ACTR1B Actin related protein 1B in Chlorocebus sabaeus

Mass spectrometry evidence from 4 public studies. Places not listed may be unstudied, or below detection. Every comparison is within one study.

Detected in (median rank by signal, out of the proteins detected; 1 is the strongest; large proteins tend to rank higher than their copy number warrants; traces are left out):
* Vero E6 cells (Chlorocebus sabaeus with Severe acute respiratory syndrome coronavirus 2)	rank 990 of 4400 (3 studies, 280 to 1700)
* Vero E6 cells	rank 1300 of 5100 (2 studies, 260 to 2300)
* COS-7 cells	rank 1900 of 7900 (1 study)